== Os01g0178000, Os01g0178000 protein in Oryza sativa [A0A0N7KCF8] ==

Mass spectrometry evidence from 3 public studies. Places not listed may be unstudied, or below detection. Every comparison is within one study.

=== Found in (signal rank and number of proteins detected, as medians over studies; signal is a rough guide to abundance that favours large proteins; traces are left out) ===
seed — no. 1400 of 6000 (1 study)
leaf — no. 2400 of 7700 (2 studies, 1700 to 3100)
shoot (Oryza sativa with Rhizoctonia solani) — no. 2200 of 4300 (1 study)
shoot — no. 2200 of 4300 (1 study)